Title: SM 35:0;O2

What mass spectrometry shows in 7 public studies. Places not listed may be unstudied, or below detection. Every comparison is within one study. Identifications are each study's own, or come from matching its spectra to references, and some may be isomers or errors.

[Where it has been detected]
* whole body (Haemonchus contortus)  1 study
* blood plasma (Homo sapiens)  1 study
* stool (Homo sapiens)  1 study
* aortic valve (Homo sapiens)  1 study
* bone marrow-derived macrophages (Mus musculus)  1 study
* blood serum (Rattus norvegicus)  1 study
* kidney (Rattus norvegicus)  1 study

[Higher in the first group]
* fibrotic vs mildly diseased section — tricuspid aortic valve tissue from female patients with fibro-calcific aortic valve disease — 2.8x (n=6)
* calcific vs mildly diseased section — tricuspid aortic valve tissue from female patients with fibro-calcific aortic valve disease — 3.2x (n=6)
* calcific vs mildly diseased section — tricuspid aortic valve tissue from male patients with fibro-calcific aortic valve disease — 1.5x (n=8)
* LPS plus IFNγ vs untreated — bone marrow-derived macrophages from mice — 2.5x (n=4)